## Schizosaccharomyces pombe uge1 UDP-glucose 4-epimerase uge1

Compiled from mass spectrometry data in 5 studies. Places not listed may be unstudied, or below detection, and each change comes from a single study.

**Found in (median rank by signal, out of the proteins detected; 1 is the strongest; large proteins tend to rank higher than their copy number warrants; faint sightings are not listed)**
cultured cells; no. 460 of 2400 (3 studies, 460 to 580)

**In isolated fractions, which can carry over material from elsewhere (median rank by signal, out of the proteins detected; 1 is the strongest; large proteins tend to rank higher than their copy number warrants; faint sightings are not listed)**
cultured cells, culture medium; no. 460 of 2800 (1 study)

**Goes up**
Schizosaccharomyces pombe whole-cell lysates; phosphate-free medium for 8 h vs before starvation: 1.4-fold
Schizosaccharomyces pombe whole-cell lysates; phosphate-free medium for 12 h vs before starvation: 1.5-fold
Schizosaccharomyces pombe whole-cell lysates; phosphate-free medium for 24 h vs before starvation: 1.6-fold
culture medium of Schizosaccharomyces pombe cells grown in defined synthetic medium for 12 h; phosphate starvation for 12 h vs phosphate-replete medium: 1.7-fold (n=3)